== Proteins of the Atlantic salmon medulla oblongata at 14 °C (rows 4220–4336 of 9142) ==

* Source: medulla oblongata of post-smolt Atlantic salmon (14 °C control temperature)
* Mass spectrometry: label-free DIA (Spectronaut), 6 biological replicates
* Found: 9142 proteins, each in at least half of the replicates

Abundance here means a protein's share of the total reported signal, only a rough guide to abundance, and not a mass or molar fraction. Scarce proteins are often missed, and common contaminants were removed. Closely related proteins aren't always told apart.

{"rank": 4220, "gene name": "LOC106572114", "protein name": "Cytochrome c oxidase subunit 4", "abundance (ppm)": 14, "found in": "6/6"}
{"rank": 4221, "gene name": "LOC106605648", "protein name": "Collagen triple helix repeat-containing protein 1-like isoform X1", "abundance (ppm)": 14, "found in": "6/6"}
{"rank": 4222, "gene name": "LOC106591656", "protein name": "Paralemmin-1-like", "abundance (ppm)": 14, "found in": "6/6"}
{"rank": 4223, "gene name": "LOC106611977", "protein name": "Casein kinase I isoform alpha-like isoform X1", "abundance (ppm)": 14, "found in": "6/6"}
{"rank": 4224, "gene name": "tmed8", "protein name": "Protein TMED8", "abundance (ppm)": 14, "found in": "6/6"}
{"rank": 4225, "gene name": "fbxl15", "protein name": "F-box/LRR-repeat protein 15", "abundance (ppm)": 14, "found in": "6/6"}
{"rank": 4226, "gene name": "LOC106594337", "protein name": "Solute carrier family 35 member G2-like isoform X1", "abundance (ppm)": 14, "found in": "6/6"}
{"rank": 4227, "gene name": "dynlrb2", "protein name": "Dynein light chain roadblock", "abundance (ppm)": 14, "found in": "6/6"}
{"rank": 4228, "gene name": "LOC106580376", "protein name": "Phosphatidylinositol transfer protein beta isoform isoform X1", "abundance (ppm)": 14, "found in": "6/6"}
{"rank": 4229, "gene name": "ATG4B", "protein name": "Cysteine protease", "abundance (ppm)": 14, "found in": "6/6"}
{"rank": 4230, "gene name": "LOC106592272", "protein name": "Ryanodine receptor 2-like", "abundance (ppm)": 14, "found in": "6/6"}
{"rank": 4231, "gene name": "LOC106601715", "protein name": "ATP-dependent Clp protease proteolytic subunit", "abundance (ppm)": 14, "found in": "6/6"}
{"rank": 4232, "gene name": "LOC106573203", "protein name": "Cytochrome P450 2F2-like isoform X1", "abundance (ppm)": 14, "found in": "6/6"}
{"rank": 4233, "gene name": "FEL", "protein name": "Fish-egg lectin", "abundance (ppm)": 14, "found in": "6/6"}
{"rank": 4234, "gene name": "LOC106606423", "protein name": "Cytohesin-1-like", "abundance (ppm)": 14, "found in": "6/6"}
{"rank": 4235, "gene name": "APOH", "protein name": "Beta-2-glycoprotein 1", "abundance (ppm)": 14, "found in": "6/6"}
{"rank": 4236, "gene name": "micu1", "protein name": "Calcium uptake protein 1, mitochondrial isoform X1", "abundance (ppm)": 14, "found in": "6/6"}
{"rank": 4237, "gene name": "LOC106572400", "protein name": "Probable carboxypeptidase PM20D1.2", "abundance (ppm)": 14, "found in": "6/6"}
{"rank": 4238, "gene name": "LOC106561978", "protein name": "NEDD8-activating enzyme E1 regulatory subunit", "abundance (ppm)": 14, "found in": "6/6"}
{"rank": 4239, "gene name": "LOC100195223", "protein name": "RNA 3'-terminal-phosphate cyclase (ATP)", "abundance (ppm)": 14, "found in": "6/6"}
{"rank": 4240, "gene name": "LOC106605342", "protein name": "SWI/SNF complex subunit SMARCC1-like isoform X1", "abundance (ppm)": 14, "found in": "6/6"}
{"rank": 4241, "gene name": "LOC106585387", "protein name": "Histidine triad nucleotide-binding protein 2, mitochondrial", "abundance (ppm)": 14, "found in": "6/6"}
{"rank": 4242, "gene name": "LOC106607799", "protein name": "Cation-independent mannose-6-phosphate receptor-like", "abundance (ppm)": 14, "found in": "6/6"}
{"rank": 4243, "gene name": "LOC106603510", "protein name": "Cytospin-B-like isoform X1", "abundance (ppm)": 14, "found in": "6/6"}
{"rank": 4244, "gene name": "LOC106588886", "protein name": "Ras-related protein Rab-5A", "abundance (ppm)": 14, "found in": "6/6"}
{"rank": 4245, "gene name": "LOC106560878", "protein name": "Protein transport protein Sec31A-like", "abundance (ppm)": 14, "found in": "6/6"}
{"rank": 4246, "gene name": "LOC106572151", "protein name": "Large neutral amino acids transporter small subunit 1-like", "abundance (ppm)": 14, "found in": "6/6"}
{"rank": 4247, "gene name": "LOC106593819", "protein name": "Smith-Magenis syndrome chromosomal region candidate gene 8 protein-like", "abundance (ppm)": 14, "found in": "6/6"}
{"rank": 4248, "gene name": "LOC106588800", "protein name": "Hyccin-like isoform X1", "abundance (ppm)": 14, "found in": "5/6"}
{"rank": 4249, "gene name": "LOC106601482", "protein name": "Protein shisa-6 homolog isoform X1", "abundance (ppm)": 14, "found in": "6/6"}
{"rank": 4250, "gene name": "LOC106600559", "protein name": "Neurocan core protein-like", "abundance (ppm)": 14, "found in": "6/6"}
{"rank": 4251, "gene name": "LOC106560362", "protein name": "Stress-activated protein kinase JNK", "abundance (ppm)": 14, "found in": "6/6"}
{"rank": 4252, "gene name": "pggt1b", "protein name": "Geranylgeranyl transferase type-1 subunit beta", "abundance (ppm)": 14, "found in": "6/6"}
{"rank": 4253, "gene name": "ccd50", "protein name": "Coiled-coil domain-containing protein 50 isoform X1", "abundance (ppm)": 14, "found in": "6/6"}
{"rank": 4254, "gene name": "LOC106572089", "protein name": "Minor histocompatibility antigen H13-like isoform X1", "abundance (ppm)": 14, "found in": "6/6"}
{"rank": 4255, "gene name": "ap3b1", "protein name": "AP-3 complex subunit beta", "abundance (ppm)": 14, "found in": "6/6"}
{"rank": 4256, "gene name": "LOC106562285", "protein name": "Dual specificity protein phosphatase 22-A-like isoform X1", "abundance (ppm)": 14, "found in": "6/6"}
{"rank": 4257, "gene name": "LOC106607856", "protein name": "aminoacyl-tRNA hydrolase", "abundance (ppm)": 14, "found in": "6/6"}
{"rank": 4258, "gene name": "lrrc4c", "protein name": "Leucine-rich repeat-containing protein 4C", "abundance (ppm)": 14, "found in": "6/6"}
{"rank": 4259, "gene name": "PSB4", "protein name": "Proteasome subunit beta", "abundance (ppm)": 14, "found in": "6/6"}
{"rank": 4260, "gene name": "LOC106606498", "protein name": "DnaJ homolog subfamily A member 3, mitochondrial-like isoform X1", "abundance (ppm)": 14, "found in": "6/6"}
{"rank": 4261, "gene name": "LOC106609435", "protein name": "UPF0577 protein KIAA1324-like", "abundance (ppm)": 14, "found in": "6/6"}
{"rank": 4262, "gene name": "LOC106574056", "protein name": "Calcium/calmodulin-dependent protein kinase type IV-like", "abundance (ppm)": 14, "found in": "6/6"}
{"rank": 4263, "gene name": "PLCD4", "protein name": "Phosphoinositide phospholipase C", "abundance (ppm)": 14, "found in": "6/6"}
{"rank": 4264, "gene name": "LOC106565565", "protein name": "Collagen alpha-1(VII) chain-like isoform X1", "abundance (ppm)": 14, "found in": "4/6"}
{"rank": 4265, "gene name": "LOC106574335", "protein name": "Amyloid-beta A4 protein", "abundance (ppm)": 14, "found in": "6/6"}
{"rank": 4266, "gene name": "mvb12b", "protein name": "Multivesicular body subunit 12B isoform X1", "abundance (ppm)": 14, "found in": "6/6"}
{"rank": 4267, "gene name": "LOC106607137", "protein name": "GTPase IMAP family member 7-like", "abundance (ppm)": 14, "found in": "6/6"}
{"rank": 4268, "gene name": "LOC106569477", "protein name": "Leucine-rich repeat-containing protein 16B-like isoform X1", "abundance (ppm)": 14, "found in": "6/6"}
{"rank": 4269, "gene name": "LOC106590502", "protein name": "MAP7 domain-containing protein 2-like", "abundance (ppm)": 14, "found in": "6/6"}
{"rank": 4270, "gene name": "LOC106580802", "protein name": "Cylicin-1-like isoform X1", "abundance (ppm)": 14, "found in": "4/6"}
{"rank": 4271, "gene name": "LOC106564872", "protein name": "Sorting nexin-24-like isoform X1", "abundance (ppm)": 14, "found in": "6/6"}
{"rank": 4272, "gene name": "LOC106594418", "protein name": "Protein NOXP20-like", "abundance (ppm)": 14, "found in": "6/6"}
{"rank": 4273, "gene name": "ccd92", "protein name": "Coiled-coil domain-containing protein 92 isoform X1", "abundance (ppm)": 14, "found in": "6/6"}
{"rank": 4274, "gene name": "epb41", "protein name": "Protein 4.1 isoform X1", "abundance (ppm)": 14, "found in": "6/6"}
{"rank": 4275, "gene name": "mrps25", "protein name": "28S ribosomal protein S25, mitochondrial", "abundance (ppm)": 14, "found in": "6/6"}
{"rank": 4276, "gene name": "RM27", "protein name": "39S ribosomal protein L27, mitochondrial-like", "abundance (ppm)": 14, "found in": "6/6"}
{"rank": 4277, "gene name": "FA82B", "protein name": "Regulator of microtubule dynamics protein 1", "abundance (ppm)": 14, "found in": "6/6"}
{"rank": 4278, "gene name": "LOC106574355", "protein name": "Protein NLRC3-like", "abundance (ppm)": 14, "found in": "6/6"}
{"rank": 4279, "gene name": "LOC106609914", "protein name": "Sorbin and SH3 domain-containing protein 2-like", "abundance (ppm)": 14, "found in": "6/6"}
{"rank": 4280, "gene name": "fubp1", "protein name": "Far upstream element-binding protein 1 isoform X1", "abundance (ppm)": 14, "found in": "6/6"}
{"rank": 4281, "gene name": "LOC106607281", "protein name": "ATP-citrate synthase", "abundance (ppm)": 14, "found in": "6/6"}
{"rank": 4282, "gene name": "LOC106587118", "protein name": "Autophagy-related protein 13", "abundance (ppm)": 14, "found in": "6/6"}
{"rank": 4283, "gene name": "LOC106601980", "protein name": "Epsin-3-like", "abundance (ppm)": 14, "found in": "6/6"}
{"rank": 4284, "gene name": "LOC106560819", "protein name": "N-terminal EF-hand calcium-binding protein 2-like isoform X1", "abundance (ppm)": 14, "found in": "6/6"}
{"rank": 4285, "gene name": "LOC106576598", "protein name": "Plexin-B2-like", "abundance (ppm)": 14, "found in": "6/6"}
{"rank": 4286, "gene name": "LOC106575469", "protein name": "Uncharacterized protein LOC106575469", "abundance (ppm)": 14, "found in": "6/6"}
{"rank": 4287, "gene name": "LOC106572915", "protein name": "Transcription elongation factor", "abundance (ppm)": 14, "found in": "6/6"}
{"rank": 4288, "gene name": "NACA", "protein name": "Nascent polypeptide-associated complex subunit alpha", "abundance (ppm)": 14, "found in": "6/6"}
{"rank": 4289, "gene name": "LOC106567408", "protein name": "Calcium/calmodulin-dependent protein kinase kinase 1-like isoform X1", "abundance (ppm)": 14, "found in": "6/6"}
{"rank": 4290, "gene name": "LOC106572120", "protein name": "Syntaphilin-like isoform X1", "abundance (ppm)": 14, "found in": "6/6"}
{"rank": 4291, "gene name": "LOC106563943", "protein name": "Metabotropic glutamate receptor 5-like", "abundance (ppm)": 14, "found in": "6/6"}
{"rank": 4292, "gene name": "hook3", "protein name": "Protein Hook homolog 3", "abundance (ppm)": 14, "found in": "6/6"}
{"rank": 4293, "gene name": "LOC106575426", "protein name": "Phospholipase D1-like", "abundance (ppm)": 14, "found in": "6/6"}
{"rank": 4294, "gene name": "LOC106610489", "protein name": "Catenin delta-1-like", "abundance (ppm)": 14, "found in": "6/6"}
{"rank": 4295, "gene name": "LOC106588671", "protein name": "DNA topoisomerase 2", "abundance (ppm)": 14, "found in": "6/6"}
{"rank": 4296, "gene name": "LOC106577170", "protein name": "Peptidyl-prolyl cis-trans isomerase", "abundance (ppm)": 14, "found in": "6/6"}
{"rank": 4297, "gene name": "HNRL1", "protein name": "Heterogeneous nuclear ribonucleoprotein U-like protein 1", "abundance (ppm)": 14, "found in": "6/6"}
{"rank": 4298, "gene name": "LOC106587683", "protein name": "39S ribosomal protein L45, mitochondrial-like", "abundance (ppm)": 14, "found in": "6/6"}
{"rank": 4299, "gene name": "ntng1", "protein name": "Netrin-G1 isoform X1", "abundance (ppm)": 14, "found in": "6/6"}
{"rank": 4300, "gene name": "optn", "protein name": "Optineurin", "abundance (ppm)": 14, "found in": "6/6"}
{"rank": 4301, "gene name": "LOC106576716", "protein name": "Monoacylglycerol lipase ABHD12-like isoform X1", "abundance (ppm)": 14, "found in": "6/6"}
{"rank": 4302, "gene name": "CATL1", "protein name": "Cathepsin L1", "abundance (ppm)": 14, "found in": "6/6"}
{"rank": 4303, "gene name": "LOC100194569", "protein name": "Endoplasmic reticulum junction formation protein lunapark", "abundance (ppm)": 14, "found in": "6/6"}
{"rank": 4304, "gene name": "LOC106572032", "protein name": "Calcium-transporting ATPase", "abundance (ppm)": 14, "found in": "6/6"}
{"rank": 4305, "gene name": "rbx1", "protein name": "E3 ubiquitin-protein ligase RBX1", "abundance (ppm)": 14, "found in": "6/6"}
{"rank": 4306, "gene name": "LOC106575022", "protein name": "Carbonic anhydrase 14-like isoform X1", "abundance (ppm)": 14, "found in": "6/6"}
{"rank": 4307, "gene name": "LOC106563781", "protein name": "Protein furry homolog", "abundance (ppm)": 14, "found in": "6/6"}
{"rank": 4308, "gene name": "LOC106569347", "protein name": "ATP-binding cassette sub-family B member 8, mitochondrial-like", "abundance (ppm)": 14, "found in": "6/6"}
{"rank": 4309, "gene name": "LOC106561783", "protein name": "ATP-dependent Clp protease ATP-binding subunit clpX-like, mitochondrial isoform X1", "abundance (ppm)": 14, "found in": "6/6"}
{"rank": 4310, "gene name": "EI2BE", "protein name": "eIF-2B GDP-GTP exchange factor subunit epsilon", "abundance (ppm)": 14, "found in": "6/6"}
{"rank": 4311, "gene name": "LOC106581832", "protein name": "Uridine 5'-monophosphate synthase", "abundance (ppm)": 14, "found in": "6/6"}
{"rank": 4312, "gene name": "LOC106613010", "protein name": "Phosphatidylinositol-binding clathrin assembly protein-like isoform X1", "abundance (ppm)": 14, "found in": "6/6"}
{"rank": 4313, "gene name": "LOC106580786", "protein name": "Unconventional myosin-Ic-like isoform X2", "abundance (ppm)": 14, "found in": "6/6"}
{"rank": 4314, "gene name": "LOC106582733", "protein name": "Protein phosphatase 1H-like isoform X1", "abundance (ppm)": 14, "found in": "6/6"}
{"rank": 4315, "gene name": "LOC106580789", "protein name": "Phosphatidylinositol transfer protein alpha isoform-like", "abundance (ppm)": 14, "found in": "6/6"}
{"rank": 4316, "gene name": "LOC106569429", "protein name": "AP-1 complex subunit gamma", "abundance (ppm)": 14, "found in": "6/6"}
{"rank": 4317, "gene name": "RS26", "protein name": "40S ribosomal protein S26", "abundance (ppm)": 14, "found in": "6/6"}
{"rank": 4318, "gene name": "LOC106565248", "protein name": "Copine-9-like isoform X1", "abundance (ppm)": 14, "found in": "6/6"}
{"rank": 4319, "gene name": "LOC106563167", "protein name": "CAAX prenyl protease", "abundance (ppm)": 14, "found in": "6/6"}
{"rank": 4320, "gene name": "LOC106582955", "protein name": "Voltage-gated potassium channel subunit beta-1", "abundance (ppm)": 14, "found in": "6/6"}
{"rank": 4321, "gene name": "LOC106564349", "protein name": "Pyrroline-5-carboxylate reductase", "abundance (ppm)": 14, "found in": "6/6"}
{"rank": 4322, "gene name": "tpgs1", "protein name": "Tubulin polyglutamylase complex subunit 1", "abundance (ppm)": 14, "found in": "6/6"}
{"rank": 4323, "gene name": "LOC106561984", "protein name": "Thymidine kinase 2, mitochondrial-like", "abundance (ppm)": 14, "found in": "6/6"}
{"rank": 4324, "gene name": "LOC106584716", "protein name": "Ubiquitin-conjugating enzyme E2 Q2-like isoform X1", "abundance (ppm)": 14, "found in": "6/6"}
{"rank": 4325, "gene name": "ddx46", "protein name": "RNA helicase", "abundance (ppm)": 14, "found in": "6/6"}
{"rank": 4326, "gene name": "AR2BP", "protein name": "ADP-ribosylation factor-like protein 2-binding protein", "abundance (ppm)": 14, "found in": "6/6"}
{"rank": 4327, "gene name": "LOC106586106", "protein name": "ERO1-like protein beta isoform X1", "abundance (ppm)": 14, "found in": "6/6"}
{"rank": 4328, "gene name": "LOC106576856", "protein name": "Protein O-GlcNAcase-like isoform X1", "abundance (ppm)": 14, "found in": "6/6"}
{"rank": 4329, "gene name": "dph6", "protein name": "Diphthine--ammonia ligase", "abundance (ppm)": 14, "found in": "6/6"}
{"rank": 4330, "gene name": "LOC106576571", "protein name": "protein-tyrosine-phosphatase", "abundance (ppm)": 14, "found in": "6/6"}
{"rank": 4331, "gene name": "LOC106586278", "protein name": "NADH dehydrogenase [ubiquinone] 1 alpha subcomplex subunit 10, mitochondrial", "abundance (ppm)": 14, "found in": "6/6"}
{"rank": 4332, "gene name": "LOC106573701", "protein name": "Malonyl-CoA decarboxylase, mitochondrial-like", "abundance (ppm)": 14, "found in": "6/6"}
{"rank": 4333, "gene name": "LOC106566663", "protein name": "NACHT, LRR and PYD domains-containing protein 3-like isoform X1", "abundance (ppm)": 14, "found in": "6/6"}
{"rank": 4334, "gene name": "LOC106563617", "protein name": "UDP-glucose 6-dehydrogenase", "abundance (ppm)": 14, "found in": "6/6"}
{"rank": 4335, "gene name": "LOC106578559", "protein name": "Rho GTPase-activating protein 12-like isoform X1", "abundance (ppm)": 14, "found in": "6/6"}
{"rank": 4336, "gene name": "AGM1", "protein name": "Phosphoacetylglucosamine mutase", "abundance (ppm)": 14, "found in": "6/6"}